# sick (Sickie, isoform L), Drosophila melanogaster

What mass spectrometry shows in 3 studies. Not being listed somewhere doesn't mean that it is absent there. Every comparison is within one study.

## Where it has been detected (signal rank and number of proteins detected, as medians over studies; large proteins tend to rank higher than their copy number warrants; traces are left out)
prepupa; #3600 of 6900 (1 study)

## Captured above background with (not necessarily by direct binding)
Sickie co-immunoprecipitation vs mCherry control — co-immunoprecipitates from Drosophila melanogaster tissue — 430-fold (n=3)
anti-BRP immunoprecipitation vs IgG control — immunoprecipitates from synaptosome preparations of adult Drosophila melanogaster heads — 8.6-fold (n=4)